== RCC1 protein (RCC1) in Bos taurus [A0A3Q1LX10] ==

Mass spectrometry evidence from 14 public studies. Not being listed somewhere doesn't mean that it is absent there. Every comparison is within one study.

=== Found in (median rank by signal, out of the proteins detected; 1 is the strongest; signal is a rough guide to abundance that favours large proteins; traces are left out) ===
granulosa cells [#780 of 4100 (1 study)]
submandibular gland [#810 of 3100 (1 study)]
blastocyst [#780 of 2200 (2 studies, 460 to 1100)]
rumen epithelium [#970 of 3000 (1 study)]
MDBK cells [#1000 of 3100 (1 study)]
MDBK cells (Bos taurus with Caprine alphaherpesvirus 1) [#1000 of 3100 (1 study)]
cumulus cells [#950 of 2100 (1 study)]
myoblasts [#1800 of 4800 (1 study)]
arcuate nucleus [#2000 of 4300 (1 study)]
anterior pituitary [#1900 of 3800 (1 study)]
sperm [#1600 of 2500 (1 study)]
testis [#2400 of 4400 (1 study)]

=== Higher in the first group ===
pools of 4 in vivo-developed embryos from Holstein donor cows; blastocyst vs 8-12 cell stage: quantified only in blastocyst (n=4)

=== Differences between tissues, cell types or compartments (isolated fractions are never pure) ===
Bos taurus decellularized extracellular matrix; endometrium vs oviduct: 2.2-fold higher (n=10)